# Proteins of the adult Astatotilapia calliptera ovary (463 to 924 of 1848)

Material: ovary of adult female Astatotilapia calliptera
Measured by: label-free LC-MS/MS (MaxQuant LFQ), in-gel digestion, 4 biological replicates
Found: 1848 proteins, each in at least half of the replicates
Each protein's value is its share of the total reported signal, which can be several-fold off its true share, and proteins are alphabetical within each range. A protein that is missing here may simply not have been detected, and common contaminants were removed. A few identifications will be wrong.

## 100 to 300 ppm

| id | name |
| --- | --- |
| aass | aminoadipate-semialdehyde synth |
| acad9 | acyl-CoA dehydrogenase family |
| ahnak | AHNAK nucleoprotein |
| akr1b1.1 | aldose reductase-like |
| aldh16a1 | aldehyde dehydrogenase 16 fa |
| aldh5a1 | aldehyde dehydrogenase 5 fam |
| anxa2b | annexin A2 |
| ap2a1 | adaptor related protein complex |
| apip | APAF1 interacting protein |
| arcn1b | archain 1 |
| arpc4l | actin-related protein 2/3 com |
| asl | argininosuccinate lyase |
| atg3 | autophagy related 3 |
| atp5po | ATP synthase peripheral stalk |
| atp6v0d1 | ATPase H+ transporting V0 subu |
| ATP6V1A | ATPase H+ transporting V1 sub |
| atp6v1ba | V-type proton ATPase subuni |
| blmh | bleomycin hydrolase |
| blvrb | biliverdin reductase B |
| C11orf54 | chromosome 10 C11orf54 hom |
| c4b | complement 4B (Chido blood grou |
| ca2 | carbonic anhydrase II |
| ca8 | carbonic anhydrase VIII |
| calm1b | calmodulin |
| cat | catalase |
| cd9b | CD9 antigen-like |
| ch25hl3 | cholesterol 25-hydroxylase lik |
| cndp2 | cytosolic non-specific dipepti |
| copa | coatomer protein complex subunit |
| copb1 | coatomer protein complex subuni |
| copb2 | coatomer subunit beta |
| copg2 | coatomer protein complex, sub |
| coro1ca | coronin 1C |
| cotl1 | coactosin like F-actin binding pr |
| cpne1 | copine-1-like |
| cpvl | carboxypeptidase vitellogenic l |
| csrp1a | cysteine and glycine-rich pro |
| ddx52 |  |
| dpp9 | dipeptidyl peptidase 9-like |
| dsc2l | desmocollin 1 |
| ecm1b | extracellular matrix protein 1 |
| eif3bb | eukaryotic translation initiat |
| elavl2 | ELAV like RNA binding protein |
| eno1b | alpha-enolase-like |
| ENSACLP00000000246.1 | actin-related protein 3-like |
| ENSACLP00000002502.1 |  |
| ENSACLP00000002951.1 |  |
| ENSACLP00000004967.1 | ras-related protein Rab-1A |
| ENSACLP00000006542.1 |  |
| ENSACLP00000007338.1 | aldehyde dehydrogenase 2 family member |
| ENSACLP00000007637.1 | actin, cytoplasmic |
| ENSACLP00000008703.1 | inositol monophosphatase 1-like |
| ENSACLP00000009217.1 | annexin A4-like |
| ENSACLP00000010549.1 |  |
| ENSACLP00000011000.1 |  |
| ENSACLP00000014597.1 | ictacalcin-like |
| ENSACLP00000014700.1 | L-rhamnose-binding lectin SML-like |
| ENSACLP00000022787.1 | nucleoside diphosphate kinase B-like |
| ENSACLP00000023510.1 |  |
| ENSACLP00000025401.1 | S100 calcium binding protein A14 |
| ENSACLP00000026144.1 | arylamine N-acetyltransferase, pineal gland isoz |
| ENSACLP00000027196.1 | tropomyosin beta chain |
| ENSACLP00000028058.1 |  |
| ENSACLP00000028502.1 |  |
| ENSACLP00000032958.1 | actin-related protein 2/3 complex subunit 5-like |
| ENSACLP00000034875.1 | zyxin |
| ENSACLP00000037526.1 |  |
| ENSACLP00000038498.1 |  |
| ENSACLP00000039826.1 | ubiquitin-conjugating enzyme E2 N-like |
| ENSACLP00000039993.1 | cystatin-B-like |
| ENSACLP00000040499.1 | cytochrome c |
| ephx2 | epoxide hydrolase 2 |
| esyt1b | extended synaptotagmin-like pr |
| fh | fumarate hydratase |
| gale | UDP-galactose-4-epimerase |
| glod4 | glyoxalase domain containing |
| glrx | glutaredoxin |
| gmpr2 | GMP reductase 1-like |
| gmps | guanine monophosphate synthase |
| gsto2 | glutathione S-transferase omeg |
| gstr | glutathione S-transferase A-li |
| gusb | beta-glucuronidase-like |
| hagh | hydroxyacylglutathione hydrolas |
| hk1 | hexokinase 1 |
| HNRNPA0 | heterogeneous nuclear ribonucle |
| hprt1 | hypoxanthine phosphoribosyltran |
| hsd17b1 | hydroxysteroid (17-beta) dehydr |
| hsd17b4 | hydroxysteroid 17-beta dehy |
| hyou1 | hypoxia up-regulated 1 |
| IDH3A | isocitrate dehydrogenase |
| immt | inner membrane mitochondrial prote |
| itgav | integrin subunit alpha V |
| itgb1a | integrin subunit beta 1 |
| itgb1b | integrin beta-1-like |
| itgb3a | integrin beta 3a |
| ivd | isovaleryl-CoA dehydrogenase |
| kars1 | lysyl-tRNA synthetase 1 |
| kctd12.2 | BTB/POZ domain-containing p |
| lamc1 | laminin, gamma 1 |
| nars1 | asparaginyl-tRNA synthetase 1 |
| nhlrc2 | NHL repeat containing 2 |
| nid1b | nidogen-1-like |
| nipsnap3a | protein NipSnap homolog 3A-li |
| nomo | nodal modulator 1-like |
| nt5e | 5-nucleotidase-like |
| park7 | Parkinsonism associated deglyca |
| patl2 | PAT1 homolog 2 |
| pdcd6ip | programmed cell death 6 inte |
| pdk3a | pyruvate dehydrogenase kinase |
| PFN2 | profilin-2-like |
| pgls | 6-phosphogluconolactonase |
| pgm2 | phosphoglucomutase 2 |
| pgpep1 | pyroglutamyl-peptidase 1-lik |
| PHB2 | prohibitin-2-like |
| pithd1 | PITH domain containing 1 |
| pitrm1 | pitrilysin metallopeptidase 1 |
| plbd1 | phospholipase B-like 1 |
| PLCB1 | phospholipase C beta 1 |
| prkcsh | protein kinase C substrate 80 |
| PRPS1L1 | ribose-phosphate pyrophospho |
| psmc1a | proteasome 26S subunit, ATPase 1 |
| psmc3 | proteasome 26S subunit, ATPase |
| psmc5 | proteasome 26S subunit, ATPase |
| psmc6 | proteasome 26S subunit, ATPas |
| psmd14 | proteasome 26S subunit, non-A |
| psmd5 | proteasome 26S subunit, non-ATP |
| psmd6 | proteasome 26S subunit, non-AT |
| psmd7 | proteasome 26S subunit, non-AT |
| ptgr2 | prostaglandin reductase 2 |
| pygl | glycogen phosphorylase L |
| rab1ab | ras-related protein ORAB-1-l |
| rpl11 | ribosomal protein L11 |
| rpl13 | ribosomal protein L13 |
| rpl13a | ribosomal protein L13a |
| rpl23 | ribosomal protein L23 |
| rpl27 | ribosomal protein L27 |
| rpl32 | ribosomal protein L32 |
| RPL7A | ribosomal protein L7a |
| rpl8 | ribosomal protein L8 |
| rps15a | ribosomal protein S15a |
| rps23 | ribosomal protein S23 |
| rps24 | ribosomal protein S24 |
| rps8a | ribosomal protein S8a |
| scamp2 | secretory carrier-associated |
| scpep1 | serine carboxypeptidase 1 |
| sept2 | septin-2 |
| sept6 | septin 6 |
| SERPINB1 | leukocyte elastase inhib |
| si:ch1073-416d2.3 | protein Z-depende |
| si:ch211-1a19.3 | uncharacterized LOC |
| si:dkey-159f12.2 | si:dkey-159f12.2 |
| si:dkeyp-66d1.7 | myeloid-associated dif |
| sil1 | SIL1 nucleotide exchange factor |
| slc25a5 | ADP/ATP translocase 2 |
| spra | sepiapterin reductase |
| tars1 | threonyl-tRNA synthetase 1 |
| tbcb | tubulin folding cofactor B |
| tes | testin LIM domain protein |
| TKT | transketolase |
| tmed10 | transmembrane p24 trafficking p |
| tpd52l2b | tpd52 like 2b |
| tpt1 | tumor protein, translationally- |
| tsn | translin |
| twf1a | twinfilin actin binding protein |
| ube2v2 | ubiquitin conjugating enzyme |
| uchl3 | ubiquitin carboxyl-terminal es |
| vwa11 | von Willebrand factor A domain co |
| xpnpep1 | X-prolyl aminopeptidase 1 |
| yars1 | tyrosyl-tRNA synthetase 1 |
| zar1 | zygote arrest 1 |
| zgc:153704 | lipocalin-like |
| zgc:162944 |  |
| zgc:55262 | calpain-1 catalytic subunit |
| zgc:63587 | septin-2 |
| zpax1 | uncharacterized LOC113006940 |

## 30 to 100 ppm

| id | protein name |
| --- | --- |
| acadm | acyl-CoA dehydrogenase medium ch |
| acadvl | acyl-CoA dehydrogenase very l |
| acox3 | acyl-CoA oxidase 3, pristanoyl |
| acsl5 | acyl-CoA synthetase long chain f |
| ada | adenosine deaminase |
| add1 | adducin 1 |
| adss2 | adenylosuccinate synthetase is |
| adssl | adenylosuccinate synthetase is |
| aldh3a2b | fatty aldehyde dehydrogenas |
| aldh3b1 | aldehyde dehydrogenase family |
| aldob | fructose-bisphosphate aldolase |
| ambp | protein AMBP-like |
| anxa3b | annexin A3-like |
| ap1b1 | adaptor related protein compl |
| ap2b1 | AP-1 complex subunit beta-1 |
| ap2m1a | adaptor related protein comp |
| apeh | acylamino-acid-releasing enzym |
| arl6ip1 | ADP ribosylation factor like G |
| ATP1A1 | ATPase Na+/K+ transporting su |
| atp5f1d | ATP synthase F1 subunit delta |
| atp5f1e | ATP synthase F1 subunit eps |
| atp6v1g1 | V-type proton ATPase subunit |
| bckdha | branched chain keto acid dehydr |
| bsg | basigin |
| bsnb | protein bassoon-like |
| c1qbp | complement C1q binding protein |
| c1r | complement component 1, r subco |
| c3b.2 | complement component c3b, tande |
| calr | calreticulin |
| calub | calumenin-B |
| capns1b | calpain small subunit 1-like |
| capza1a | F-actin-capping protein subunit |
| capza1b | F-actin-capping protein subu |
| capzb | capping actin protein of muscle |
| carm1 | coactivator associated arginine |
| cbsa | cystathionine beta-synthase-li |
| cenps | retinoid-binding protein 7-like |
| clic4 | chloride intracellular channel 4 |
| clpp | caseinolytic mitochondrial matr |
| CMPK1 | cytidine/uridine monophosphat |
| col12a1a | collagen, type XII, alpha 1a |
| col1a2 | collagen, type I, alpha 2 |
| col6a3 | collagen, type VI, alpha 3 |
| cops4 | COP9 signalosome subunit 4 |
| cox4i2 | cytochrome c oxidase subunit |
| cpox | oxygen-dependent coproporphyr |
| crabp1a | cellular retinoic acid-bindin |
| crtac1a | cartilage acidic protein 1-l |
| cryz | crystallin, zeta (quinone redu |
| cttn | cortactin |
| cyb5a | cytochrome b5 type A (microsoma |
| cycsb | cytochrome c-b |
| dab2 | DAB adaptor protein 2 |
| dbt | dihydrolipoamide branched chain t |
| dctn2 | dynactin subunit 2 |
| ddx1 | DEAD-box helicase 1 |
| dpp7 | dipeptidyl peptidase 7 |
| dpt | dermatopontin |
| DYNLT3 | dynein light chain Tctex-typ |
| ech1 | delta(3,5)-Delta(2,4)-dienoyl-Co |
| eef1b2 | eukaryotic translation elong |
| efhd2 | EF-hand domain family member D |
| eif3s6ip | eukaryotic translation initia |
| eif4a1a | eukaryotic initiation factor 4A |
| eif4a3 | eukaryotic translation initiation |
| eif4ea | eukaryotic translation initiati |
| eif4h | eukaryotic translation initiation |
| enpp6 | ectonucleotide pyrophosphatase/p |
| ENSACLP00000002237.1 |  |
| ENSACLP00000004417.1 |  |
| ENSACLP00000006869.1 |  |
| ENSACLP00000008841.1 | glutathione S-transferase 3-like |
| ENSACLP00000009422.1 | pyruvate dehydrogenase E1 component subunit alph |
| ENSACLP00000009504.1 | mucosal pentraxin-like |
| ENSACLP00000009618.1 | uncharacterized LOC113018752 |
| ENSACLP00000010641.1 | alpha-1-antitrypsin homolog |
| ENSACLP00000010650.1 | prostate stem cell antigen-like |
| ENSACLP00000012666.1 |  |
| ENSACLP00000013232.1 | low choriolytic enzyme-like |
| ENSACLP00000014549.1 | myosin, light chain 9b, regulatory |
| ENSACLP00000015476.1 | phosphoglycerate mutase 1-like |
| ENSACLP00000016790.1 | ras-related protein Rap-1b |
| ENSACLP00000017233.1 |  |
| ENSACLP00000017262.1 |  |
| ENSACLP00000017439.1 |  |
| ENSACLP00000018126.1 | ectonucleotide pyrophosphatase/phosphodiesterase f |
| ENSACLP00000018272.1 | thioredoxin-like |
| ENSACLP00000018351.1 | betaine-homocysteine methyltransferase |
| ENSACLP00000020123.1 | ras-related protein Rab-1B |
| ENSACLP00000021475.1 |  |
| ENSACLP00000022077.1 | complement factor properdin |
| ENSACLP00000022202.1 | nuclear transport factor 2-like |
| ENSACLP00000022824.1 | thiosulfate:glutathione sulfurtransferase-like |
| ENSACLP00000023023.1 | cell division control protein 42 homolog |
| ENSACLP00000027622.1 | coagulation factor XIII A chain |
| ENSACLP00000027800.1 |  |
| ENSACLP00000028253.1 | intercellular adhesion molecule 1-like |
| ENSACLP00000029381.1 |  |
| ENSACLP00000029399.1 | ras-related protein Rap-1A |
| ENSACLP00000029444.1 |  |
| ENSACLP00000030805.1 |  |
| ENSACLP00000037494.1 |  |
| ENSACLP00000040241.1 |  |
| ENSACLP00000041063.1 | apolipoprotein A-I-like |
| ENSACLP00000041284.1 | carbonyl reductase |
| erlin1 | ER lipid raft associated 1 |
| etfb | electron transfer flavoprotein |
| ezrb | ezrin |
| faah | fatty acid amide hydrolase |
| FABP2 | fatty acid-binding protein, int |
| fam162a | family with sequence similari |
| farsa | phenylalanyl-tRNA synthetase su |
| fblim1 | filamin binding LIM protein 1 |
| fbln1 | fibulin 1 |
| fhl1a | four and a half LIM domains 1 |
| fkbp2 | FKBP prolyl isomerase 2 |
| fnta | farnesyltransferase, CAAX box, |
| fto | FTO alpha-ketoglutarate dependen |
| fubp1 | far upstream element (FUSE) bin |
| G6PD | glucose-6-phosphate dehydrogena |
| gdi1 | rab GDP dissociation inhibitor a |
| get3 | guided entry of tail-anchored prot |
| gipc1 | GIPC PDZ domain containing fam |
| gldc | glycine decarboxylase |
| gmfb | glia maturation factor, beta |
| gmppb | GDP-mannose pyrophosphorylase B |
| gnpda1 | glucosamine-6-phosphate isome |
| gss | glutathione synthetase |
| gstt1a | glutathione S-transferase th |
| h1-0 | histone H1.0-B |
| hars | histidyl-tRNA synthetase 1 |
| hebp2 | heme-binding protein 2-like |
| hibch | 3-hydroxyisobutyryl-CoA hydrol |
| hmgb2a | high mobility group protein B2- |
| hmgn6 | high mobility group nucleosome |
| hnrnpaba | heterogeneous nuclear ribon |
| hnrnpm | heterogeneous nuclear ribonucleop |
| hprt1l | hypoxanthine-guanine phosphor |
| hsd3b1 | 3 beta-hydroxysteroid dehydroge |
| hsp90aa1.2 | heat shock protein HSP 90-a |
| hspg2 | heparan sulfate proteoglycan 2 |
| hyi | hydroxypyruvate isomerase (putat |
| iars2 | isoleucine--tRNA ligase, mitoch |
| ids | iduronate 2-sulfatase |
| ifi30 | gamma-interferon-inducible ly |
| IMPDH1 | inosine-5-monophosphate dehy |
| ITIH3 | inter-alpha-trypsin inhibitor h |
| jupa | junction plakoglobin-like |
| kdsr | 3-ketodihydrosphingosine reduct |
| kras | KRAS proto-oncogene, GTPase |
| krt8 | keratin, type II cytoskeletal 8 |
| ktn1 | kinectin 1 |
| lgals3a | galectin-3-like |
| lgmn | legumain |
| LIMCH1 | LIM and calponin homology domai |
| limd2 | LIM domain containing 2 |
| lipf | lysosomal acid lipase/cholesteryl e |
| lrpap1 | alpha-2-macroglobulin receptor-a |
| lsm4 | LSM4 homolog, U6 small nuclear |
| macrod1 | mono-ADP ribosylhydrolase 1 |
| man2b1 | mannosidase, alpha, class 2B, |
| mapre1b | microtubule associated protein |
| me1 | malic enzyme 1 |
| mgst3a | microsomal glutathione S-tra |
| mmp15a | matrix metallopeptidase 15a |
| mpc2 | mitochondrial pyruvate carrier |
| mri1 | methylthioribose-1-phosphate isome |
| mut | methylmalonyl-CoA mutase |
| mydgf | myeloid derived growth factor |
| nansa | N-acetylneuraminic acid syntha |
| nap1l1 | nucleosome assembly protein 1- |
| napab | alpha-soluble NSF attachment pr |
| nasp | nuclear autoantigenic sperm pr |
| ndrg1a | protein NDRG1-like |
| NDUFS1 | NADH-ubiquinone oxidoreducta |
| nnt | NAD(P) transhydrogenase, mitocho |
| nsfl1c | NSFL1 cofactor |
| nutf2 | nuclear transport factor 2 |
| ola1 | obg-like ATPase 1 |
| org | oogenesis-related gene |
| otub1b | OTU deubiquitinase, ubiquitin al |
| PAFAH1B1 | lissencephaly-1 homolog B- |
| PBLD | phenazine biosynthesis-like dom |
| pcxb | pyruvate carboxylase |
| pfas | phosphoribosylformylglycinamidin |
| pfkla | ATP-dependent 6-phosphofructo |
| pgm3 | phosphoglucomutase 3 |
| phb2a | prohibitin-2-like |
| pin1 | peptidyl-prolyl cis-trans isome |
| pitpnaa | phosphatidylinositol transf |
| pklr | pyruvate kinase PKM-like |
| pon1 | serum paraoxonase/arylesterase |
| ppp1r7 | protein phosphatase 1 regula |
| ppp3ccb | serine/threonine-protein phos |
| ppp5c | protein phosphatase 5 catalytic |
| prcp | prolylcarboxypeptidase |
| prelp | prolargin-like |
| prep | prolyl endopeptidase-like |
| prg4b | proteoglycan 4-like |
| prkar2aa | protein kinase cAMP-depende |
| prmt1 | protein arginine methyltransfe |
| prpf19 | pre-mRNA processing factor 19 |
| prss1 | trypsin-3-like |
| psma6a | proteasome subunit alpha typ |
| psmd11a | 26S proteasome non-ATPase re |
| psmd11b | 26S proteasome non-ATPase regul |
| psmd8 | proteasome 26S subunit, non-ATPa |
| psme2 | proteasome activator subunit 2 |
| qsox1 | sulfhydryl oxidase 1-like |
| RAD23B | RAD23 homolog B, nucleotide e |
| ranbp1 | RAN binding protein 1 |
| retsat | retinol saturase |
| rpe | ribulose-phosphate 3-epimerase |
| rpl10 | 60S ribosomal protein L10 |
| rpl14 | ribosomal protein L14 |
| rpl17 | ribosomal protein L17 |
| rpl18a | ribosomal protein L18a |
| rpl19 | 60S ribosomal protein L19 |
| rpl24 | ribosomal protein L24 |
| rpl26 | 60S ribosomal protein L26 |
| RPL27A | ribosomal protein L27a |
| rpl30 | 60S ribosomal protein L30 |
| rpl31 | ribosomal protein L31 |
| rpl34 | ribosomal protein L34 |
| rpl35a | ribosomal protein L35a |
| rpl36 | ribosomal protein L36 |
| rpl38 | ribosomal protein L38 |
| rpl5b | ribosomal protein L5 |
| rpl9 | ribosomal protein L9 |
| rps14 | ribosomal protein S14 |
| rps21 | ribosomal protein S21 |
| rps25 | ribosomal protein S25 |
| rps6 | ribosomal protein S6 |
| rrm1 | ribonucleoside-diphosphate redu |
| rsu1 | Ras suppressor protein 1 |
| rtcb | RNA 2,3-cyclic phosphate and |
| ruvbl2 | RuvB like AAA ATPase 2 |
| s100u | translation initiation factor |
| sae1 | SUMO1 activating enzyme subunit |
| scarb2a | lysosome membrane protein 2 |
| SDHB | succinate dehydrogenase |
| sdsl | serine dehydratase-like |
| sec23a | Sec23 homolog A, coat complex I |
| selenow2b | selenoprotein W, 2a |
| sept10 | septin 10 |
| sept15 | septin-7-like |
| sept8a | septin-8-A |
| sh3bgrl3 | SH3 domain-binding glutamic |
| si:ch211-107o10.3 | retinol dehydrogen |
| si:ch211-122f10.4 | lysosomal protecti |
| si:ch73-22o12.1 | nectin-2-like |
| si:dkey-208k4.2 | P43 5S RNA-binding pro |
| si:dkey-222h21.12 | gamma-glutamyltra |
| si:dkey-256h2.1 | uncharacterized LOC |
| si:dkey-51e6.1 | 14 kDa phosphohistidine |
| si:dkey-95h12.2 | galectin-3-like |
| slc25a11 | solute carrier famil |
| slc25a3b | solute carrier family 25 m |
| sms | spermine synthase |
| smx5 | LSM2 homolog, U6 small nuclear |
| snu13a | small nuclear ribonucleoprotei |
| snx12 | sorting nexin 12 |
| sqor | sulfide:quinone oxidoreductase, |
| ssb | small RNA binding exonuclease p |
| st13 | ST13 Hsp70 interacting protein |
| stx12 | syntaxin 12 |
| tln2a | talin 2 |
| tmx1 | thioredoxin related transmembra |
| tspan36 | tetraspanin-36-like |
| uap1l1 | UDP-N-acetylhexosamine pyrophosp |
| UBA6 | ubiquitin like modifier activati |
| ugp2b | UDP-glucose pyrophosphorylase |
| UPF2 | UPF2 regulator of nonsense medi |
| uqcrc1 | cytochrome b-c1 complex subuni |
| uqcrc2a | ubiquinol-cytochrome c reduc |
| usp14 | ubiquitin specific peptidase 1 |
| usp7 | ubiquitin specific peptidase 7 |
| VDAC2 | voltage-dependent anion-select |
| vldlr | very low density lipoprotein re |
| wars1 | tryptophanyl-tRNA synthetase |
| zgc:162816 | D-threo-3-hydroxyasparta |
| zgc:175088 | F-box only protein 2-like |
| zgc:77938 | alcohol dehydrogenase class-3 |
| zmpste24 | zinc metallopeptidase STE2 |
| znrd2 | zinc ribbon domain containing |
| zp3f.2 | zona pellucida glycoprotein |
| zpax4 | zona pellucida protein AX 4 |